## Proteins in serum-free conditioned medium of human cancer-associated fibroblasts and pancreatic stellate cells (1 to 511 of 4091)

Cancer-associated fibroblasts from colorectal and lung tumours and pancreatic stellate cells were kept in serum-free medium for 24 hours. Pancreatic stellate cells are the fibroblast-like cells that form much of the pancreatic tumour stroma. The conditioned medium was profiled by multiplexed mass spectrometry. Data from the three stromal lines are pooled here.

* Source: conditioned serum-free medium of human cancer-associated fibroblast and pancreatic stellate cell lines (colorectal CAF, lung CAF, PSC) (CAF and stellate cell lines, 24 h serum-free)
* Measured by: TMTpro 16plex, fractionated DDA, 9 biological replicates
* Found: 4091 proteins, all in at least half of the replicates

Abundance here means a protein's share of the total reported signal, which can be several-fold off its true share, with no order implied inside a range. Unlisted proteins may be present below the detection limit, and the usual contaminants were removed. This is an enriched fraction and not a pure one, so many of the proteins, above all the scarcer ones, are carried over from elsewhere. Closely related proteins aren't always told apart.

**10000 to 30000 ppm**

| Gene | Usual location |
| --- | --- |
| AHNAK | nucleus |
| COL1A1 | secreted and extracellular space |
| COL1A2 | secreted and extracellular space |
| DCN | secreted and extracellular space |

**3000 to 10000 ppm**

| Symbol | Usual location |
| --- | --- |
| CALD1 | cytoplasm and cytoskeleton |
| COL12A1 | secreted and extracellular space |
| COL3A1 | secreted and extracellular space |
| COL5A2 | secreted and extracellular space |
| COL6A1 | secreted and extracellular space |
| ENO1 | cytoplasm and cell membrane |
| FBN1 | secreted and extracellular space |
| FBN2 | secreted and extracellular space |
| FLNB | cytoplasm and cell cortex |
| FLNC | cytoplasm and membrane |
| FSTL1 | secreted |
| GAPDH | cytoplasm and cytosol |
| HSPA5 | endoplasmic reticulum and melanosome |
| HSPG2 | secreted and extracellular space |
| IGFBP5 | secreted and cytoplasm |
| IGFBP7 | secreted |
| LAMA4 | secreted and extracellular space |
| LAMB1 | secreted and extracellular space |
| LAMC1 | secreted and extracellular space |
| LMNA | nucleus and nucleoplasm |
| MMP2 | secreted and extracellular space |
| MYH9 | cytoplasm and cytoskeleton |
| P4HB | endoplasmic reticulum and melanosome |
| PDIA3 | endoplasmic reticulum and melanosome |
| PXDN | secreted and extracellular space |
| QSOX1 | Golgi and secreted |
| SPARC | secreted and extracellular space |
| TGFBI | secreted and extracellular space |
| VIM | cytoplasm and cytoskeleton |

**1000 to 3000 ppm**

| Gene | Usual location |
| --- | --- |
| ACLY | cytoplasm and cytosol |
| ACTN1 | cytoplasm and cytoskeleton |
| ACTN4 | nucleus and cytoplasm |
| AGRN | secreted and extracellular space |
| ALDOA | cytoplasm and myofibril |
| ANXA1 | nucleus and cytoplasm |
| ANXA2 | secreted and extracellular space |
| ANXA6 | cytoplasm and melanosome |
| APP | cell membrane and membrane |
| BASP1 | cell membrane and cell projection |
| BGN | secreted and extracellular space |
| C1R | secreted and cell surface |
| C1S | secreted and cell surface |
| CALM3 | cytoplasm and cytoskeleton |
| CALR | endoplasmic reticulum and cytoplasm |
| CALU | endoplasmic reticulum and Golgi |
| CCT8 | cytoplasm and cytoskeleton |
| CD109 | cell membrane |
| CD44 | cell membrane and cell projection |
| CDH2 | cell membrane and sarcolemma |
| CLSTN1 | postsynaptic cell membrane and endoplasmic reticulum |
| CLTC | cytoplasmic vesicle membrane and membrane |
| CLU | secreted and cytoplasm |
| COL4A2 | secreted and extracellular space |
| COL5A1 | secreted and extracellular space |
| COL6A2 | secreted and extracellular space |
| COL6A3 | secreted and extracellular space |
| CSPG4 | cell membrane and apical cell membrane |
| DDB1 | cytoplasm and nucleus |
| DKK3 | secreted |
| DSP | cell junction and desmosome |
| DYNC1H1 | cytoplasm and cytoskeleton |
| EEA1 | cytoplasm and early endosome membrane |
| EEF2 | cytoplasm and nucleus |
| EFEMP1 | secreted and extracellular space |
| EIF3A | cytoplasm |
| EPRS1 | cytoplasm and cytosol |
| FASN | cytoplasm and melanosome |
| FAT1 | cell membrane and nucleus |
| FKBP10 | endoplasmic reticulum |
| FSCN1 | cytoplasm and cytosol |
| GPI | cytoplasm and secreted |
| HMGN2 | nucleus and cytoplasm |
| HNRNPA2B1 | nucleus and nucleoplasm |
| HSP90AA1 | nucleus and cytoplasm |
| HSP90AB1 | cytoplasm and melanosome |
| HSP90B1 | endoplasmic reticulum and sarcoplasmic reticulum lumen |
| HSPA4 | cytoplasm |
| HSPA8 | cytoplasm and melanosome |
| HSPD1 | mitochondrion |
| IQGAP1 | cell membrane and nucleus |
| KTN1 | endoplasmic reticulum |
| LAMA2 | secreted and extracellular space |
| LAMA5 | secreted and extracellular space |
| LDHA | cytoplasm |
| LDHB | cytoplasm and mitochondrion |
| LGALS1 | secreted and extracellular space |
| LGALS3BP | secreted and extracellular space |
| LOXL2 | secreted and extracellular space |
| LTBP1 | secreted and extracellular space |
| LTBP2 | secreted and extracellular space |
| LUM | secreted and extracellular space |
| MACF1 | cytoplasm and cytoskeleton |
| MAP1B | cytoplasm and cytoskeleton |
| MAP4 | cytoplasm and cytoskeleton |
| MDH2 | mitochondrion |
| MKI67 | chromosome and nucleus |
| MMP1 | secreted and extracellular space |
| MMP3 | secreted and extracellular space |
| MSN | cell membrane and cytoplasm |
| MVP | cytoplasm and nucleus |
| NCL | nucleus and nucleolus |
| NID1 | secreted and extracellular space |
| NID2 | secreted and extracellular space |
| NPEPPS | cytoplasm and cytosol |
| NPM1 | nucleus and nucleolus |
| NUCB1 | Golgi and cytoplasm |
| NUMA1 | nucleus and nucleoplasm |
| PCOLCE | secreted |
| PDCD6IP | cytoplasm and cytosol |
| PDIA4 | endoplasmic reticulum and melanosome |
| PGK1 | cytoplasm and cytosol |
| PKM | cytoplasm and nucleus |
| PLOD1 | rough endoplasmic reticulum membrane |
| POSTN | Golgi and secreted |
| PPIB | virion and endoplasmic reticulum |
| PRKDC | nucleus and nucleolus |
| PSAP | lysosome and secreted |
| RCN1 | endoplasmic reticulum |
| RPL4 | cytoplasm |
| RRBP1 | endoplasmic reticulum |
| SDF4 | Golgi and cytoplasm |
| SERPINE1 | secreted |
| SERPINE2 | secreted and extracellular space |
| SERPINH1 | endoplasmic reticulum |
| SND1 | cytoplasm and nucleus |
| SPTAN1 | cytoplasm and cytoskeleton |
| SPTBN1 | cytoplasm and cytoskeleton |
| STIP1 | cytoplasm and nucleus |
| SVEP1 | secreted and nucleus |
| TAGLN | cytoplasm |
| TALDO1 | nucleus and cytoplasm |
| THBS1 | secreted and cell surface |
| THBS2 |  |
| TIMP2 | secreted |
| TKT |  |
| TLN1 | cell projection and ruffle membrane |
| TNC | secreted and extracellular space |
| TPI1 | cytoplasm |
| TPM1 | cytoplasm and cytoskeleton |
| TPM4 | cytoplasm and cytoskeleton |
| TPR | nucleus and nuclear pore complex |
| TXNRD1 | cytoplasm and nucleus |
| UBA1 | cytoplasm and mitochondrion |
| VCAN | secreted and extracellular space |
| VCP | cytoplasm and cytosol |
| WDR1 | cytoplasm and cytoskeleton |

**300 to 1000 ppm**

| Symbol | Usual location |
| --- | --- |
| AARS1 | cytoplasm and nucleus |
| ACAA2 | mitochondrion |
| ACTR2 | cytoplasm and cytoskeleton |
| ACTR3 | cytoplasm and cytoskeleton |
| ADAM10 | cell membrane and Golgi |
| ADAM9 | cell membrane and secreted |
| ADAMTS1 | secreted and extracellular space |
| ADH5 | cytoplasm |
| AEBP1 | secreted and cytoplasm |
| AHCY | cytoplasm and melanosome |
| AKR1A1 | cytoplasm and cytosol |
| ALCAM | cell membrane and cell projection |
| ALDH1A1 | cytoplasm and cytosol |
| ALDOC |  |
| ANPEP | cell membrane |
| ANXA5 |  |
| APEH | cytoplasm |
| APLP2 | cell membrane and nucleus |
| ARCN1 | cytoplasm and Golgi |
| ARPC2 | cytoplasm and cytoskeleton |
| ATIC | cytoplasm and cytosol |
| ATP1A1 | cell membrane and basolateral cell membrane |
| ATRN | cell membrane and secreted |
| B2M | secreted and cell surface |
| BCLAF1 | cytoplasm and nucleus |
| BMP1 | Golgi and secreted |
| C3 | secreted and cell surface |
| CAD | cytoplasm and nucleus |
| CAND1 | cytoplasm and nucleus |
| CAP1 | cell membrane |
| CAPN2 | cytoplasm and cell membrane |
| CAPZB | cytoplasm and cytoskeleton |
| CAVIN1 | membrane and caveola |
| CCDC80 | secreted and extracellular space |
| CCN1 | secreted |
| CCN2 | secreted and extracellular space |
| CCT2 | cytoplasm |
| CCT3 | cytoplasm |
| CCT4 | cytoplasm and melanosome |
| CCT5 | cytoplasm and cytoskeleton |
| CCT6A | cytoplasm |
| CCT7 | cytoplasm |
| CDH6 | cell membrane |
| CFH | secreted |
| CFL1 | nucleus and cytoplasm |
| CLEC11A | cytoplasm and secreted |
| CLIC1 | nucleus and cytoplasm |
| CLIP1 | cytoplasm and cytoskeleton |
| COL18A1 | secreted and extracellular space |
| COL4A1 | secreted and extracellular space |
| COL7A1 | secreted and extracellular space |
| COPA | cytoplasm and Golgi |
| COPB1 | cytoplasm and Golgi |
| COPB2 | cytoplasm and cytosol |
| COPG1 | cytoplasm and Golgi |
| CORO1C | cell membrane and cell projection |
| COTL1 | cytoplasm and cytoskeleton |
| CSE1L | cytoplasm and nucleus |
| CTNNA1 | cytoplasm and cytoskeleton |
| CTSB | lysosome and melanosome |
| CTSD | lysosome and melanosome |
| CTTN | cytoplasm and cytoskeleton |
| CYCS | mitochondrion |
| DAG1 | secreted and extracellular space |
| DARS1 | cytoplasm and cytosol |
| DBN1 | cytoplasm and cell projection |
| DCTN1 | cytoplasm and cytoskeleton |
| DCTN2 | cytoplasm and cytoskeleton |
| DDX1 | nucleus and cytoplasm |
| DDX21 | nucleus and nucleolus |
| DDX5 | nucleus and nucleolus |
| DHX15 | nucleus and nucleolus |
| DHX9 | nucleus and nucleoplasm |
| DLD | mitochondrion and nucleus |
| DNMT1 | nucleus |
| DPP3 | cytoplasm and cytosol |
| DPYSL2 | cytoplasm and cytosol |
| ECM1 | secreted and extracellular space |
| EDIL3 | secreted |
| EEF1B2 |  |
| EEF1D | nucleus |
| EEF1G |  |
| EFTUD2 | nucleus |
| EIF2S2 | cytoplasm and cytosol |
| EIF3B | cytoplasm and stress granule |
| EIF3C | cytoplasm |
| EIF4A1 | cytoplasm and perinuclear region |
| EIF4B |  |
| EIF5A | cytoplasm and nucleus |
| EIF5B | cytoplasm |
| ENSEMBL:ENSBTAP00000016046 |  |
| EPB41L2 | cytoplasm and cytoskeleton |
| ERAP1 | endoplasmic reticulum |
| EXT2 | Golgi and endoplasmic reticulum |
| EZR | apical cell membrane and cell projection |
| FAM3C | secreted and cytoplasmic vesicle |
| FBLN1 | secreted and extracellular space |
| FBLN5 | secreted and extracellular space |
| FH | mitochondrion and cytoplasm |
| FKBP4 | cytoplasm and cytosol |
| FKBP9 | endoplasmic reticulum |
| FST | secreted and nucleus |
| FUBP1 | nucleus |
| FUCA2 | secreted |
| G6PD | cytoplasm and cytosol |
| GANAB | endoplasmic reticulum and Golgi |
| GARS1 | cytoplasm and cell projection |
| GART |  |
| GDI2 | cytoplasm and membrane |
| GGH | secreted and extracellular space |
| GLG1 | Golgi and cytoplasm |
| GLOD4 | mitochondrion |
| GLUD1 | mitochondrion and endoplasmic reticulum |
| GMPS | cytoplasm and cytosol |
| GOLM1 | Golgi |
| GOT1 | cytoplasm |
| GOT2 | mitochondrion and cell membrane |
| GPC1 | cell membrane and endosome |
| GSN | cytoplasm and cytoskeleton |
| GSR | mitochondrion and cytoplasm |
| GSS |  |
| GSTP1 | cytoplasm and mitochondrion |
| H1-5 | nucleus and chromosome |
| H4C1 | nucleus and chromosome |
| HARS1 | cytoplasm |
| HDGF | nucleus and cytoplasm |
| HDLBP | cytoplasm and nucleus |
| HEXB | lysosome and cytoplasmic vesicle |
| HK1 | mitochondrion and cytoplasm |
| HMGA1 | nucleus and chromosome |
| HMGN1 | nucleus and cytoplasm |
| HNRNPA1 | nucleus and cytoplasm |
| HNRNPC | nucleus |
| HNRNPK | cytoplasm and nucleus |
| HNRNPL | nucleus and nucleoplasm |
| HNRNPM | nucleus and nucleolus |
| HNRNPUL2 | nucleus |
| HSPA1B | cytoplasm and cytoskeleton |
| HSPA9 | mitochondrion and nucleus |
| HSPB1 | cytoplasm and nucleus |
| HSPE1 | mitochondrion |
| HSPH1 | cytoplasm |
| HYOU1 | endoplasmic reticulum |
| IARS1 | cytoplasm and cytosol |
| IDH1 | cytoplasm and cytosol |
| IGF2R | Golgi and endosome membrane |
| IGFBP3 | secreted and nucleus |
| IGFBP4 | secreted |
| IGFBP6 | secreted |
| ILF2 | nucleus and nucleolus |
| INHBA | secreted |
| IPO5 | cytoplasm and nucleus |
| ITGB1 | cell membrane and cell projection |
| JUP | cell junction and adherens junction |
| KARS1 | cytoplasm and cytosol |
| KHSRP | nucleus and cytoplasm |
| KIF5B | cytoplasm and cytoskeleton |
| KPNB1 | cytoplasm and nucleus |
| KRT18 | nucleus and cytoplasm |
| LAMA3 | secreted and extracellular space |
| LAMC2 | secreted and extracellular space |
| LAP3 | cytoplasm |
| LARS1 | cytoplasm |
| LASP1 | cytoplasm and cell cortex |
| LCN2 | secreted and cytoplasmic granule lumen |
| LIMA1 | cytoplasm and cell junction |
| LMNB1 | nucleus |
| LMNB2 | nucleus |
| LMO7 |  |
| LRP1 | cell membrane and membrane |
| LRRFIP1 | nucleus and cytoplasm |
| LTA4H | cytoplasm |
| MAN2A1 | Golgi |
| MARCKS | cell membrane and cytoplasm |
| MASP1 | secreted |
| MCM2 | nucleus and chromosome |
| MCM3 | nucleus and chromosome |
| MCM6 | nucleus and chromosome |
| MDH1 | cytoplasm and cytosol |
| MET | membrane and secreted |
| MFGE8 | membrane and secreted |
| MTDH | endoplasmic reticulum and nucleus |
| MTHFD1 | cytoplasm |
| MTREX | nucleus and nucleoplasm |
| MYH10 | cell projection and lamellipodium |
| MYL6 |  |
| NAA15 | cytoplasm and nucleus |
| NAMPT | nucleus and cytoplasm |
| NARS1 | cytoplasm |
| NASP | cytoplasm and nucleus |
| NES |  |
| NIBAN2 | cytoplasm and cytosol |
| NOLC1 | nucleus and nucleolus |
| NOP2 | nucleus and nucleolus |
| NPTX1 | secreted and cytoplasmic vesicle |
| NQO1 | cytoplasm and cytosol |
| NRP1 | secreted and mitochondrion |
| NUCB2 | Golgi and membrane |
| NUCKS1 | nucleus and chromosome |
| NUDC | cytoplasm and cytoskeleton |
| OLFML3 | secreted |
| P3H1 | endoplasmic reticulum and secreted |
| PA2G4 | cytoplasm and nucleus |
| PABPC1 | cytoplasm and stress granule |
| PAICS |  |
| PALM2AKAP2 | apical cell membrane |
| PAM | cytoplasmic vesicle and secretory vesicle membrane |
| PARK7 | cell membrane and cytoplasm |
| PARP1 | chromosome and nucleus |
| PCNA | nucleus |
| PDAP1 |  |
| PDIA6 | endoplasmic reticulum and cell membrane |
| PDLIM1 | cytoplasm and cytoskeleton |
| PEBP1 | cytoplasm |
| PFKP | cytoplasm |
| PFN1 | cytoplasm and cytoskeleton |
| PGD | cytoplasm |
| PGM1 | cytoplasm |
| PLAU | secreted |
| PLOD2 | rough endoplasmic reticulum membrane |
| PLOD3 | rough endoplasmic reticulum and endoplasmic reticulum |
| PLS3 | cytoplasm |
| PLTP | secreted and nucleus |
| PNP | cytoplasm |
| PPA1 | cytoplasm |
| PPIA | cytoplasm and secreted |
| PPL | cell junction and desmosome |
| PPM1G | cytoplasm and membrane |
| PPP2R1A | cytoplasm and nucleus |
| PRDX1 | cytoplasm and melanosome |
| PRDX6 | cytoplasm and lysosome |
| PRPF8 | nucleus |
| PRRC2C | cytoplasm and stress granule |
| PSAT1 |  |
| PSMA1 | cytoplasm and nucleus |
| PSMA2 | cytoplasm and nucleus |
| PSMA3 | cytoplasm and nucleus |
| PSMA6 | cytoplasm and nucleus |
| PSMA7 | cytoplasm and nucleus |
| PSMB2 | cytoplasm and nucleus |
| PSMB5 | cytoplasm and nucleus |
| PSMC1 | cytoplasm and nucleus |
| PSMC2 | cytoplasm |
| PSMC3 | cytoplasm and nucleus |
| PSMD1 |  |
| PSMD2 |  |
| PSMD3 |  |
| PSME1 |  |
| PTBP1 | nucleus |
| PTPRF | membrane |
| PTX3 | secreted |
| PYGB |  |
| PYGL | cytoplasm and cytosol |
| QARS1 | cytoplasm and cytosol |
| RACK1 | cell membrane and cytoplasm |
| RAD23B | nucleus and cytoplasm |
| RANGAP1 | cytoplasm and nucleus |
| RARS1 | cytoplasm and cytosol |
| RCN3 | endoplasmic reticulum |
| RDX | cell membrane and cytoplasm |
| RECQL | nucleus |
| REFSEQ:XP_585019 |  |
| RNH1 | cytoplasm and nucleus |
| RNPEP | secreted |
| RPL10 | cytoplasm |
| RPL10A | cytoplasm |
| RPL13 | cytoplasm |
| RPL24 | cytoplasm |
| RPL28 | cytoplasm |
| RPL3 | nucleus and nucleolus |
| RPL5 | cytoplasm and nucleus |
| RPL6 | cytoplasm and cytosol |
| RPL7 | cytoplasm |
| RPL7A | cytoplasm |
| RPL8 | cytoplasm |
| RPLP0 | nucleus and cytoplasm |
| RPLP2 |  |
| RPS11 | cytoplasm and nucleus |
| RPS16 | cytoplasm and nucleus |
| RPS2 | cytoplasm and nucleus |
| RPS3 | cytoplasm and nucleus |
| RPS3A | cytoplasm and nucleus |
| RPS4X | cytoplasm and nucleus |
| RPS6 | cytoplasm and nucleus |
| RPS8 | cytoplasm and membrane |
| RPS9 | cytoplasm and nucleus |
| RPSA | cell membrane and cytoplasm |
| RUVBL2 | nucleus and nucleoplasm |
| S100A11 | cytoplasm and nucleus |
| S100A6 | nucleus and cytoplasm |
| SCG2 | secreted |
| SCUBE3 | secreted and cell surface |
| SDC4 | membrane and secreted |
| SEMA7A | cell membrane |
| SEPTIN2 | cytoplasm and cytoskeleton |
| SEPTIN7 | cytoplasm and chromosome |
| SEPTIN9 | cytoplasm and cytoskeleton |
| SERBP1 | cytoplasm and nucleus |
| SERPINB1 | secreted and cytoplasm |
| SERPINB2 | cytoplasm and secreted |
| SERPINB6 | cytoplasm |
| SERPINF1 | secreted and melanosome |
| SET | cytoplasm and cytosol |
| SF3A1 | nucleus |
| SF3B1 | nucleus |
| SF3B2 | nucleus |
| SF3B3 | nucleus |
| SFPQ | nucleus and cytoplasm |
| SH3BGRL | cytoplasm and cytosol |
| SH3BGRL3 | cytoplasm and cytosol |
| SMC1A | nucleus and chromosome |
| SMC3 | nucleus and chromosome |
| SNRNP200 | nucleus |
| SNRNP70 | nucleus and nucleoplasm |
| SOD1 | cytoplasm and nucleus |
| SPAG9 | cytoplasm and perinuclear region |
| SPOCK1 | secreted and extracellular space |
| SRRM2 | nucleus |
| SRSF1 | cytoplasm and nucleus |
| SSB | nucleus |
| SSRP1 | nucleus and nucleolus |
| STAT1 | cytoplasm and nucleus |
| STC2 | secreted |
| STMN1 | cytoplasm and cytoskeleton |
| SUPT16H | nucleus and chromosome |
| TAGLN2 |  |
| TARS1 | cytoplasm |
| TBCA | cytoplasm and cytoskeleton |
| TCOF1 | nucleus and nucleolus |
| TCP1 | cytoplasm and cytosol |
| TFRC | cell membrane and melanosome |
| TGM2 | cytoplasm and cytosol |
| TGOLN2 | cell membrane and Golgi |
| THOP1 | cytoplasm |
| TIMP1 | secreted |
| TMSB10 | cytoplasm and cytoskeleton |
| TMSB4X | cytoplasm and cytoskeleton |
| TNKS1BP1 | nucleus and cytoplasm |
| TOP1 | nucleus and nucleolus |
| TP53BP1 | nucleus and chromosome |
| TPM3 | cytoplasm and cytoskeleton |
| TPP2 | cytoplasm and nucleus |
| TRIM28 | nucleus |
| TXN | nucleus and cytoplasm |
| TXNDC5 | endoplasmic reticulum |
| UBR4 | cytoplasm and cytoskeleton |
| UCHL1 | cytoplasm and endoplasmic reticulum |
| UGGT1 | endoplasmic reticulum |
| UGP2 | cytoplasm |
| VARS1 |  |
| VEGFC | secreted |
| VPS35 | cytoplasm and membrane |
| VWF | secreted and extracellular space |
| WARS1 | cytoplasm |
| XPO1 | cytoplasm and nucleus |
| XRCC5 | nucleus and nucleolus |
| XRCC6 | nucleus and chromosome |
| YWHAG | cytoplasm and cytosol |
| YWHAQ | cytoplasm |
| YWHAZ | cytoplasm and melanosome |
| ZYX | cytoplasm and cytoskeleton |

The top is dominated by fibroblast extracellular matrix: type I, III, V, VI and XII collagens, decorin, lumican, fibrillins, periostin and laminins. Matrix-processing proteins such as MMP2, SERPINH1 (a collagen chaperone) and SPARC rank high too. Smooth-muscle-type proteins such as caldesmon and filamin C fit the contractile, myofibroblast-like character of these cells.